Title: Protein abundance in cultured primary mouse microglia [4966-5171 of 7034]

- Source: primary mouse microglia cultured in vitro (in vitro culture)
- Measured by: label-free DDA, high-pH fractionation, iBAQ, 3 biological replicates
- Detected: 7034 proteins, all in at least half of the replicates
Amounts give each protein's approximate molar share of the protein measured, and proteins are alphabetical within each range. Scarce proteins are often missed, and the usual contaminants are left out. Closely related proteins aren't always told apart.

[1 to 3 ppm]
{"gene": "Abcb10", "accession": "Q9JI39", "protein name": "ATP-binding cassette sub-family B member 10, mitochondrial"}
{"gene": "Abcc4", "accession": "E9Q236", "protein name": "ATP-binding cassette sub-family C member 4"}
{"gene": "Abhd2", "accession": "Q9QXM0", "protein name": "Monoacylglycerol lipase ABHD2"}
{"gene": "Abi2", "accession": "P62484", "protein name": "Abl interactor 2"}
{"gene": "Ahctf1", "accession": "Q8CJF7", "protein name": "Protein ELYS"}
{"gene": "Aktip", "accession": "Q64362", "protein name": "AKT-interacting protein"}
{"gene": "Amacr", "accession": "O09174", "protein name": "Alpha-methylacyl-CoA racemase"}
{"gene": "Ankzf1", "accession": "Q80UU1", "protein name": "tRNA endonuclease ANKZF1"}
{"gene": "Antkmt", "accession": "Q501J2", "protein name": "Adenine nucleotide translocase lysine N-methyltransferase"}
{"gene": "Arg2", "accession": "O08691", "protein name": "Arginase-2, mitochondrial"}
{"gene": "Asnsd1", "accession": "Q8BFS9", "protein name": "Asparagine synthetase domain-containing protein 1"}
{"gene": "Atf1", "accession": "P81269", "protein name": "Cyclic AMP-dependent transcription factor ATF-1"}
{"gene": "B3galt6", "accession": "Q91Z92", "protein name": "Beta-1,3-galactosyltransferase 6"}
{"gene": "B3glct", "accession": "Q8BHT6", "protein name": "Beta-1,3-glucosyltransferase"}
{"gene": "Bcl7c", "accession": "O08664", "protein name": "B-cell CLL/lymphoma 7 protein family member C"}
{"gene": "Bdh1", "accession": "Q80XN0", "protein name": "D-beta-hydroxybutyrate dehydrogenase, mitochondrial"}
{"gene": "Bet1l", "accession": "O35153", "protein name": "BET1-like protein"}
{"gene": "Bmi1", "accession": "P25916", "protein name": "Polycomb complex protein BMI-1"}
{"gene": "Braf", "accession": "P28028", "protein name": "Serine/threonine-protein kinase B-raf"}
{"gene": "Bsdc1", "accession": "Q80Y55", "protein name": "BSD domain-containing protein 1"}
{"gene": "Bst1", "accession": "Q64277", "protein name": "ADP-ribosyl cyclase/cyclic ADP-ribose hydrolase 2"}
{"gene": "Cand2", "accession": "Q6ZQ73", "protein name": "Cullin-associated NEDD8-dissociated protein 2"}
{"gene": "Capn7", "accession": "Q9R1S8", "protein name": "Calpain-7"}
{"gene": "Cars2", "accession": "Q8BYM8", "protein name": "Probable cysteine--tRNA ligase, mitochondrial"}
{"gene": "Cd37", "accession": "Q61470", "protein name": "Leukocyte antigen CD37"}
{"gene": "Cd38", "accession": "P56528", "protein name": "ADP-ribosyl cyclase/cyclic ADP-ribose hydrolase 1"}
{"gene": "Cd5", "accession": "P13379", "protein name": "T-cell surface glycoprotein CD5"}
{"gene": "Cdc37l1", "accession": "Q9CZP7", "protein name": "Hsp90 co-chaperone Cdc37-like 1"}
{"gene": "Cdc42ep4", "accession": "Q9JM96", "protein name": "Cdc42 effector protein 4"}
{"gene": "Cdh6", "accession": "P97326", "protein name": "Cadherin-6"}
{"gene": "Cdk17", "accession": "Q8K0D0", "protein name": "Cyclin-dependent kinase 17"}
{"gene": "Cgnl1", "accession": "Q6AW69", "protein name": "Cingulin-like protein 1"}
{"gene": "Champ1", "accession": "Q8K327", "protein name": "Chromosome alignment-maintaining phosphoprotein 1"}
{"gene": "Chst12", "accession": "Q99LL3", "protein name": "Carbohydrate sulfotransferase 12"}
{"gene": "Clec11a", "accession": "O88200", "protein name": "C-type lectin domain family 11 member A"}
{"gene": "Crtc3", "accession": "Q91X84", "protein name": "CREB-regulated transcription coactivator 3"}
{"gene": "Csf2rb2", "accession": "P26954", "protein name": "Interleukin-3 receptor class 2 subunit beta"}
{"gene": "Ctcf", "accession": "Q61164", "protein name": "Transcriptional repressor CTCF"}
{"gene": "Cyp4f3", "accession": "Q99N16", "protein name": "Cytochrome P450 4F3"}
{"gene": "Cyth2", "accession": "P63034", "protein name": "Cytohesin-2"}
{"gene": "Dhrs11", "accession": "Q3U0B3", "protein name": "Dehydrogenase/reductase SDR family member 11"}
{"gene": "Dlg5", "accession": "E9Q9R9", "protein name": "Disks large homolog 5"}
{"gene": "Dmxl1", "accession": "Q6PNC0", "protein name": "DmX-like protein 1"}
{"gene": "Ear2", "accession": "P97425", "protein name": "Eosinophil cationic protein 2"}
{"gene": "Ecsit", "accession": "Q9QZH6", "protein name": "Evolutionarily conserved signaling intermediate in Toll pathway, mitochondrial"}
{"gene": "Edem2", "accession": "Q8BJT9", "protein name": "ER degradation-enhancing alpha-mannosidase-like protein 2"}
{"gene": "Eeig2", "accession": "Q8BQS4", "protein name": "EEIG family member 2"}
{"gene": "Egln1", "accession": "Q91YE3", "protein name": "Egl nine homolog 1"}
{"gene": "Eif4e3", "accession": "Q9DBB5", "protein name": "Eukaryotic translation initiation factor 4E type 3"}
{"gene": "Elovl5", "accession": "Q8BHI7", "protein name": "Very long chain fatty acid elongase 5"}
{"gene": "Entpd5", "accession": "Q9WUZ9", "protein name": "Ectonucleoside triphosphate diphosphohydrolase 5"}
{"gene": "Ero1b", "accession": "Q8R2E9", "protein name": "ERO1-like protein beta"}
{"gene": "Fam210b", "accession": "Q9D8B6", "protein name": "Protein FAM210B, mitochondrial"}
{"gene": "Fap", "accession": "P97321", "protein name": "Prolyl endopeptidase FAP"}
{"gene": "Fbxl15", "accession": "Q91W61", "protein name": "F-box/LRR-repeat protein 15"}
{"gene": "Filip1l", "accession": "Q6P6L0", "protein name": "Filamin A-interacting protein 1-like"}
{"gene": "Fkbpl", "accession": "O35450", "protein name": "FK506-binding protein-like"}
{"gene": "Flywch1", "accession": "Q8CI03", "protein name": "FLYWCH-type zinc finger-containing protein 1"}
{"gene": "Fnbp1l", "accession": "Q8K012", "protein name": "Formin-binding protein 1-like"}
{"gene": "Gch1", "accession": "Q05915", "protein name": "GTP cyclohydrolase 1"}
{"gene": "Gdf15", "accession": "Q9Z0J7", "protein name": "Growth/differentiation factor 15"}
{"gene": "Ggcx", "accession": "Q9QYC7", "protein name": "Vitamin K-dependent gamma-carboxylase"}
{"gene": "Gpsm1", "accession": "Q6IR34", "protein name": "G-protein-signaling modulator 1"}
{"gene": "Gstt3", "accession": "Q99L20", "protein name": "Glutathione S-transferase theta-3"}
{"gene": "Gtf2h2", "accession": "Q9JIB4", "protein name": "General transcription factor IIH subunit 2"}
{"gene": "Gtf3c3", "accession": "Q3TMP1", "protein name": "General transcription factor IIIC, polypeptide 3"}
{"gene": "Hdac3", "accession": "O88895", "protein name": "Histone deacetylase 3"}
{"gene": "Heatr3", "accession": "Q8BQM4", "protein name": "HEAT repeat-containing protein 3"}
{"gene": "Hgfac", "accession": "Q9R098", "protein name": "Hepatocyte growth factor activator serine protease"}
{"gene": "Hltf", "accession": "Q6PCN7", "protein name": "Helicase-like transcription factor"}
{"gene": "Hpd", "accession": "P49429", "protein name": "4-hydroxyphenylpyruvate dioxygenase"}
{"gene": "Hycc1", "accession": "Q6P9N1", "protein name": "Hyccin"}
{"gene": "Ift25", "accession": "Q9D6H2", "protein name": "Intraflagellar transport protein 25 homolog"}
{"gene": "Igf1r", "accession": "Q60751", "protein name": "Insulin-like growth factor 1 receptor"}
{"gene": "Il18", "accession": "P70380", "protein name": "Interleukin-18"}
{"gene": "Iqsec2", "accession": "Q5DU25", "protein name": "IQ motif and SEC7 domain-containing protein 2"}
{"gene": "Irak3", "accession": "Q8K4B2", "protein name": "Interleukin-1 receptor-associated kinase 3"}
{"gene": "Isg20l2", "accession": "Q3U1G5", "protein name": "Interferon-stimulated 20 kDa exonuclease-like 2"}
{"gene": "Kct2", "accession": "Q8K201", "protein name": "Keratinocyte-associated transmembrane protein 2"}
{"gene": "Kif1c", "accession": "O35071", "protein name": "Kinesin-like protein KIF1C"}
{"gene": "Klhdc4", "accession": "Q921I2", "protein name": "Kelch domain-containing protein 4"}
{"gene": "Kri1", "accession": "Q8VDQ9", "protein name": "Protein KRI1 homolog"}
{"gene": "Lat2", "accession": "Q9JHL0", "protein name": "Linker for activation of T-cells family member 2"}
{"gene": "Ldaf1", "accession": "Q922Z1", "protein name": "Lipid droplet assembly factor 1"}
{"gene": "Lmbrd2", "accession": "Q8C561", "protein name": "G-protein coupled receptor-associated protein LMBRD2"}
{"gene": "Lmcd1", "accession": "Q8VEE1", "protein name": "LIM and cysteine-rich domains protein 1"}
{"gene": "Lpin2", "accession": "Q99PI5", "protein name": "Phosphatidate phosphatase LPIN2"}
{"gene": "Lyrm7", "accession": "Q9DA03", "protein name": "Complex III assembly factor LYRM7"}
{"gene": "Mafb", "accession": "P54841", "protein name": "Transcription factor MafB"}
{"gene": "Manea", "accession": "Q6NXH2", "protein name": "Glycoprotein endo-alpha-1,2-mannosidase"}
{"gene": "Map3k7", "accession": "Q62073", "protein name": "Mitogen-activated protein kinase kinase kinase 7"}
{"gene": "Mapkbp1", "accession": "Q6NS57", "protein name": "Mitogen-activated protein kinase-binding protein 1"}
{"gene": "Mark3", "accession": "Q03141", "protein name": "MAP/microtubule affinity-regulating kinase 3"}
{"gene": "Mbd3", "accession": "Q9Z2D8", "protein name": "Methyl-CpG-binding domain protein 3"}
{"gene": "Mcoln1", "accession": "Q99J21", "protein name": "Mucolipin-1"}
{"gene": "Med20", "accession": "Q9R0X0", "protein name": "Mediator of RNA polymerase II transcription subunit 20"}
{"gene": "Med4", "accession": "Q9CQA5", "protein name": "Mediator of RNA polymerase II transcription subunit 4"}
{"gene": "Micall2", "accession": "Q3TN34", "protein name": "MICAL-like protein 2"}
{"gene": "Micu2", "accession": "Q8CD10", "protein name": "Calcium uptake protein 2, mitochondrial"}
{"gene": "Mier1", "accession": "Q5UAK0", "protein name": "Mesoderm induction early response protein 1"}
{"gene": "Mindy3", "accession": "Q9CV28", "protein name": "Ubiquitin carboxyl-terminal hydrolase MINDY-3"}
{"gene": "Mitd1", "accession": "Q8VDV8", "protein name": "MIT domain-containing protein 1"}
{"gene": "Mras", "accession": "O08989", "protein name": "Ras-related protein M-Ras"}
{"gene": "Mre11", "accession": "Q61216", "protein name": "Double-strand break repair protein MRE11"}
{"gene": "Mrm1", "accession": "Q99J25", "protein name": "rRNA methyltransferase 1, mitochondrial"}
{"gene": "Msh6", "accession": "P54276", "protein name": "DNA mismatch repair protein Msh6"}
{"gene": "Msrb3", "accession": "Q8BU85", "protein name": "Methionine-R-sulfoxide reductase B3, mitochondrial"}
{"gene": "Mtmr12", "accession": "Q80TA6", "protein name": "Myotubularin-related protein 12"}
{"gene": "Nars2", "accession": "Q8BGV0", "protein name": "Asparaginyl-tRNA synthetase"}
{"gene": "Nccrp1", "accession": "G3X9C2", "protein name": "F-box only protein 50"}
{"gene": "Nebl", "accession": "Q9DC07", "protein name": "LIM zinc-binding domain-containing Nebulette"}
{"gene": "Nf1", "accession": "Q04690", "protein name": "Neurofibromin"}
{"gene": "Nherf2", "accession": "Q9JHL1", "protein name": "Na(+)/H(+) exchange regulatory cofactor NHE-RF2"}
{"gene": "Nkap", "accession": "Q9D0F4", "protein name": "NF-kappa-B-activating protein"}
{"gene": "Nrm", "accession": "Q8VC65", "protein name": "Nurim"}
{"gene": "Nsun6", "accession": "Q7TS68", "protein name": "tRNA (cytosine(72)-C(5))-methyltransferase NSUN6"}
{"gene": "Nudt19", "accession": "P11930", "protein name": "Acyl-coenzyme A diphosphatase NUDT19"}
{"gene": "Numbl", "accession": "O08919", "protein name": "Numb-like protein"}
{"gene": "Nxn", "accession": "P97346", "protein name": "Nucleoredoxin"}
{"gene": "Orai2", "accession": "Q8BH10", "protein name": "Protein orai-2"}
{"gene": "Pdp1", "accession": "Q3UV70", "protein name": "[Pyruvate dehydrogenase [acetyl-transferring]]-phosphatase 1, mitochondrial"}
{"gene": "Pdpr", "accession": "Q7TSQ8", "protein name": "Pyruvate dehydrogenase phosphatase regulatory subunit, mitochondrial"}
{"gene": "Pex13", "accession": "Q9D0K1", "protein name": "Peroxisomal membrane protein PEX13"}
{"gene": "Pex3", "accession": "Q9QXY9", "protein name": "Peroxisomal biogenesis factor 3"}
{"gene": "Phldb1", "accession": "Q6PDH0", "protein name": "Pleckstrin homology-like domain family B member 1"}
{"gene": "Pik3r6", "accession": "Q3U6Q4", "protein name": "Phosphoinositide 3-kinase regulatory subunit 6"}
{"gene": "Pirb", "accession": "P97484", "protein name": "Paired immunoglobulin-like receptor B"}
{"gene": "Plekhm1", "accession": "Q7TSI1", "protein name": "Pleckstrin homology domain-containing family M member 1"}
{"gene": "Plxnc1", "accession": "Q9QZC2", "protein name": "Plexin-C1"}
{"gene": "Pmm1", "accession": "O35621", "protein name": "Phosphomannomutase 1"}
{"gene": "Pold1", "accession": "P52431", "protein name": "DNA polymerase delta catalytic subunit"}
{"gene": "Pop5", "accession": "Q9DB28", "protein name": "Ribonuclease P/MRP protein subunit POP5"}
{"gene": "Ppip5k2", "accession": "Q6ZQB6", "protein name": "Inositol hexakisphosphate and diphosphoinositol-pentakisphosphate kinase 2"}
{"gene": "Pptc7", "accession": "Q6NVE9", "protein name": "Protein phosphatase PTC7 homolog"}
{"gene": "Prkci", "accession": "Q62074", "protein name": "Protein kinase C iota type"}
{"gene": "Prpf39", "accession": "Q8K2Z2", "protein name": "Pre-mRNA-processing factor 39"}
{"gene": "Psd4", "accession": "Q8BLR5", "protein name": "PH and SEC7 domain-containing protein 4"}
{"gene": "Ptdss2", "accession": "Q9Z1X2", "protein name": "Phosphatidylserine synthase 2"}
{"gene": "Ptk7", "accession": "Q8BKG3", "protein name": "Inactive tyrosine-protein kinase 7"}
{"gene": "Ptpn18", "accession": "Q61152", "protein name": "Tyrosine-protein phosphatase non-receptor type 18"}
{"gene": "Pwp2", "accession": "Q8BU03", "protein name": "Periodic tryptophan protein 2 homolog"}
{"gene": "Q8K039", "accession": "Q8K039", "protein name": "Uncharacterized protein KIAA1143 homolog"}
{"gene": "Rab20", "accession": "P35295", "protein name": "Ras-related protein Rab-20"}
{"gene": "Rabggtb", "accession": "P53612", "protein name": "Geranylgeranyl transferase type-2 subunit beta"}
{"gene": "Rars2", "accession": "Q3U186", "protein name": "Probable arginine--tRNA ligase, mitochondrial"}
{"gene": "Rassf5", "accession": "Q5EBH1", "protein name": "Ras association domain-containing protein 5"}
{"gene": "Rbfox2/Rbfox1", "accession": "Q8BP71", "protein name": "RNA binding protein fox-1 homolog 2"}
{"gene": "Rbm6", "accession": "S4R1W5", "protein name": "RNA binding motif protein 6"}
{"gene": "Rbms2", "accession": "Q8VC70", "protein name": "RNA-binding motif, single-stranded-interacting protein 2"}
{"gene": "Rft1", "accession": "Q8C3B8", "protein name": "Man(5)GlcNAc(2)-PP-dolichol translocation protein RFT1"}
{"gene": "Rfx1", "accession": "P48377", "protein name": "MHC class II regulatory factor RFX1"}
{"gene": "Rnf126", "accession": "Q91YL2", "protein name": "E3 ubiquitin-protein ligase RNF126"}
{"gene": "Rpa2", "accession": "Q62193", "protein name": "Replication protein A 32 kDa subunit"}
{"gene": "S100a16", "accession": "Q9D708", "protein name": "Protein S100-A16"}
{"gene": "Sacs", "accession": "Q9JLC8", "protein name": "Sacsin"}
{"gene": "Sbno1", "accession": "Q689Z5", "protein name": "Protein strawberry notch homolog 1"}
{"gene": "Scaf4", "accession": "Q7TSH6", "protein name": "SR-related and CTD-associated factor 4"}
{"gene": "Scfd2", "accession": "Q8BTY8", "protein name": "Sec1 family domain-containing protein 2"}
{"gene": "Scnm1", "accession": "Q8K136", "protein name": "Sodium channel modifier 1"}
{"gene": "Sco1", "accession": "Q5SUC9", "protein name": "Protein SCO1 homolog, mitochondrial"}
{"gene": "Sec61a2", "accession": "Q9JLR1", "protein name": "Protein transport protein Sec61 subunit alpha isoform 2"}
{"gene": "Serpinb1a", "accession": "Q9D154", "protein name": "Leukocyte elastase inhibitor A"}
{"gene": "Sfxn2", "accession": "Q925N2", "protein name": "Sideroflexin-2"}
{"gene": "Slamf6", "accession": "Q9ET39", "protein name": "SLAM family member 6"}
{"gene": "Slc11a2", "accession": "P49282", "protein name": "Natural resistance-associated macrophage protein 2"}
{"gene": "Slc25a19", "accession": "Q9DAM5", "protein name": "Mitochondrial thiamine pyrophosphate carrier"}
{"gene": "Slc29a1", "accession": "Q9JIM1", "protein name": "Equilibrative nucleoside transporter 1"}
{"gene": "Slc7a6os", "accession": "Q7TPE5", "protein name": "Probable RNA polymerase II nuclear localization protein SLC7A6OS"}
{"gene": "Smn1", "accession": "P97801", "protein name": "Survival motor neuron protein"}
{"gene": "Smyd3", "accession": "Q9CWR2", "protein name": "Histone-lysine N-methyltransferase SMYD3"}
{"gene": "Snx14", "accession": "Q8BHY8", "protein name": "Sorting nexin-14"}
{"gene": "Snx20", "accession": "Q9D2Y5", "protein name": "Sorting nexin-20"}
{"gene": "Sorbs3", "accession": "Q9R1Z8", "protein name": "Vinexin"}
{"gene": "Sqle", "accession": "P52019", "protein name": "Squalene monooxygenase"}
{"gene": "Ss18", "accession": "Q62280", "protein name": "Protein SSXT"}
{"gene": "Stim2", "accession": "P83093", "protein name": "Stromal interaction molecule 2"}
{"gene": "Sult1a1", "accession": "P52840", "protein name": "Sulfotransferase 1A1"}
{"gene": "Taf10", "accession": "Q8K0H5", "protein name": "Transcription initiation factor TFIID subunit 10"}
{"gene": "Tarbp2", "accession": "P97473", "protein name": "RISC-loading complex subunit TARBP2"}
{"gene": "Tgs1", "accession": "Q923W1", "protein name": "Trimethylguanosine synthase"}
{"gene": "Them6", "accession": "Q80ZW2", "protein name": "Protein THEM6"}
{"gene": "Thg1l", "accession": "Q9CY52", "protein name": "Probable tRNA(His) guanylyltransferase"}
{"gene": "Tia1", "accession": "P52912", "protein name": "Cytotoxic granule associated RNA binding protein TIA1"}
{"gene": "Timm21", "accession": "Q8CCM6", "protein name": "Mitochondrial import inner membrane translocase subunit Tim21"}
{"gene": "Tma16", "accession": "Q9CR02", "protein name": "Translation machinery-associated protein 16"}
{"gene": "Tmcc1", "accession": "Q69ZZ6", "protein name": "Transmembrane and coiled-coil domains protein 1"}
{"gene": "Tmem184c", "accession": "Q3TPR7", "protein name": "Transmembrane protein 184C"}
{"gene": "Tmem70", "accession": "Q921N7", "protein name": "Transmembrane protein 70, mitochondrial"}
{"gene": "Tpmt", "accession": "O55060", "protein name": "Thiopurine S-methyltransferase"}
{"gene": "Trmt1", "accession": "Q3TX08", "protein name": "tRNA (guanine(26)-N(2))-dimethyltransferase"}
{"gene": "Trrap", "accession": "Q80YV3", "protein name": "Transformation/transcription domain-associated protein"}
{"gene": "Tsc22d2", "accession": "E9Q7M2", "protein name": "TSC22 domain family protein 2"}
{"gene": "Tspan13", "accession": "Q9D8C2", "protein name": "Tetraspanin-13"}
{"gene": "Tubgcp4", "accession": "Q9D4F8", "protein name": "Gamma-tubulin complex component 4"}
{"gene": "Ubr1", "accession": "O70481", "protein name": "E3 ubiquitin-protein ligase UBR1"}
{"gene": "Ulk3", "accession": "Q3U3Q1", "protein name": "Serine/threonine-protein kinase ULK3"}
{"gene": "Uros", "accession": "P51163", "protein name": "Uroporphyrinogen-III synthase"}
{"gene": "Usp3", "accession": "Q91W36", "protein name": "Ubiquitin carboxyl-terminal hydrolase 3"}
{"gene": "Usp31", "accession": "E9Q6Y8", "protein name": "Ubiquitin carboxyl-terminal hydrolase"}
{"gene": "Utp14a", "accession": "Q640M1", "protein name": "U3 small nucleolar RNA-associated protein 14 homolog A"}
{"gene": "Utp4", "accession": "Q8R2N2", "protein name": "U3 small nucleolar RNA-associated protein 4 homolog"}
{"gene": "Uxs1", "accession": "Q91XL3", "protein name": "UDP-glucuronic acid decarboxylase 1"}
{"gene": "Wsb2", "accession": "O54929", "protein name": "WD repeat and SOCS box-containing protein 2"}
{"gene": "Zfand2b", "accession": "Q91X58", "protein name": "AN1-type zinc finger protein 2B"}
{"gene": "Zfp36l2", "accession": "P23949", "protein name": "mRNA decay activator protein ZFP36L2"}
{"gene": "Zfyve26", "accession": "Q5DU37", "protein name": "Zinc finger FYVE domain-containing protein 26"}